THR1 – Homoserine kinase, Candida albicans [Q92209]

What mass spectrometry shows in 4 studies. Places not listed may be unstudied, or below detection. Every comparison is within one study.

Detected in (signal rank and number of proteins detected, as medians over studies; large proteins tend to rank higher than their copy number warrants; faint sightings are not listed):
- cultured cells	no. 680 of 3600 (3 studies, 550 to 820)
- bone marrow-derived macrophages (Mus musculus with Candida albicans)	no. 2800 of 9300 (1 study)

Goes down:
- Spider medium vs YNB minimal medium, in Candida albicans SC5314 cells: 2.3x (n=4)